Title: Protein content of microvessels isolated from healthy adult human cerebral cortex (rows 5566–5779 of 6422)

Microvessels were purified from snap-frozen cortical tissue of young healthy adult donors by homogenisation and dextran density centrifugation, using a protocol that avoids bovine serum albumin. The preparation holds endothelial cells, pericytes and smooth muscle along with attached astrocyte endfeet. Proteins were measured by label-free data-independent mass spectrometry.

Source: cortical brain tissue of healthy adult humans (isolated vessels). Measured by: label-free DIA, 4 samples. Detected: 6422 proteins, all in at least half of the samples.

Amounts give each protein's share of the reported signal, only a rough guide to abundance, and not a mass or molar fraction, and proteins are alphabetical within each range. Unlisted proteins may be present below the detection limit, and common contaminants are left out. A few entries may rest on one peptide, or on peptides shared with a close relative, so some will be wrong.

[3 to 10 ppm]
  ACP6
  ACSS2
  ADA
  AKAP5
  ALG3
  ALOXE3
  APBB1
  ARAP1
  ARHGEF10
  ATG4B
  ATP13A3
  C1QTNF4
  CASP10
  CCDC88A
  CHKB
  CHMP7
  CISD3
  CLUH
  CNNM4
  CNOT6L
  CNST
  CORO2A
  CXXC1
  DCUN1D5
  DFFA
  DIPK2B
  EAPP
  EFNB2
  EVPL
  EXOC6
  FADS3
  FMO4
  FUNDC1
  GABRB2
  GALM
  GLMN
  GPN1
  HAX1
  HPF1
  IGHV1-46
  IL18R1
  IRF2BP2
  ITGAX
  LPA
  LSP1
  LYRM9
  MAK16
  MCF2L
  MED15
  METAP1
  MIER1
  MINDY2
  MRPL49
  MYO1F
  NAP1L5
  NDUFAF6
  NECAB2
  NGLY1
  NOTCH1
  NT5C3A
  NTNG1
  OSGEP
  PCLO
  PCMTD1
  PDCD11
  PDE8B
  PGBD5
  PHAX
  PHYH
  PIN4
  PLGRKT
  POLR1A
  PPFIBP2
  PTER
  RAB28
  RAPGEF1
  RASGRP2
  RBM34
  RCE1
  RGN
  RIPK1
  RNF139
  ROR1
  S1PR5
  SAMD4B
  SDK1
  SEZ6L2
  SHISA7
  SLC30A5
  SLC35A2
  SLC35C1
  SMIM13
  SMPDL3A
  ST7
  STAT2
  STBD1
  TBK1
  TMEM175
  TMEM254
  TRIM16
  TRIM59
  TRMT61B
  UPRT
  UST
  VARS2
  VGF
  ZC3H4
  ZEB1

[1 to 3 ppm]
  AAMP
  AARSD1
  AP1S1
  APOC3
  APOF
  ARHGAP25
  ARHGAP32
  ARHGAP35
  ARL6IP4
  BAG1
  BCAR1
  BRD8
  CCDC39
  CD5L
  CEP41
  CHPF2
  CMKLR1
  CTTNBP2
  CUX1
  CWC15
  DAGLA
  DDHD1
  DDX39A
  DDX52
  DHX37
  DOCK5
  DYM
  EDEM3
  EFNA1
  FAM114A1
  GP9
  GRK6
  GSPT2
  GTF3C1
  HAAO
  HEPH
  HPR
  IGHA2
  IGLV1-47
  IGLV3-9/IGLV3-21
  INPPL1
  IRF2BP1
  IVNS1ABP
  KBTBD2
  KIF3A
  KXD1
  LAMP5
  LEO1
  LIMS2
  MAP4K2
  MAP7
  MFSD8
  MGRN1
  MICALL2
  MRPL32
  MS4A6A
  MTMR12
  MX2
  NDE1
  NDEL1
  NEDD8
  NPRL3
  NT5C
  NUB1
  NUDT16
  OMA1
  ORC3
  PAPSS1
  PEX5
  PHACTR2
  PIGW
  POMGNT1
  PPFIA3
  PPP4R2
  PRKD2
  PRRT1
  PYROXD2
  RAB30
  RNF2
  RPIA
  RPS6KA5
  SCG3
  SCN4B
  SCRN3
  SEZ6L
  SLAIN2
  SLC26A2
  SLC31A1
  SLC38A7
  SLC52A3
  SPP1
  STK38
  STXBP2
  SYAP1
  TMEM35B
  TMEM53
  TRIM22
  TWSG1
  TXNL4A
  UBR1
  UPF3B
  VPS28
  VRK3
  XYLB
  ZDHHC14
  ZER1